Drosophila melanogaster Major facilitator superfamily transporter 3 (MFS3) [Q9VPX2]

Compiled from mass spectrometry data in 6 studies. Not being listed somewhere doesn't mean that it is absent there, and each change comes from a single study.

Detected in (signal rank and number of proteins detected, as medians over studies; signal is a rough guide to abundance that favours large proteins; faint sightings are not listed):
prepupa: rank 490 of 6900 (1 study)
larva: rank 880 of 5100 (2 studies, 750 to 1000)
flight muscle: rank 1500 of 2200 (1 study)

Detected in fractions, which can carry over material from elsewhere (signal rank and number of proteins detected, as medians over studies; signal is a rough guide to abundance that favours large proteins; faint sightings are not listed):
Kc167 cells, nucleus: rank 500 of 3600 (1 study)
S2 cells, lipid droplets: rank 760 of 4100 (1 study)

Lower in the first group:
Drosophila S2R+ cells; Virilizer knockdown vs lacZ control knockdown: 3.2-fold (n=4)